Chlorocebus sabaeus HSP90B1 (Heat shock protein 90 beta family member 1)

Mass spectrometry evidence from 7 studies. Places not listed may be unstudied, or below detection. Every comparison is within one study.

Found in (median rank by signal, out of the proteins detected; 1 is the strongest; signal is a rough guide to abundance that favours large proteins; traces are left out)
COS-7 cells [no. 54 of 7900 (1 study)]
Vero E6 cells (Chlorocebus sabaeus with Severe acute respiratory syndrome coronavirus 2) [no. 34 of 2900 (6 studies, 23 to 110)]
Vero E6 cells [no. 160 of 5100 (2 studies, 36 to 290)]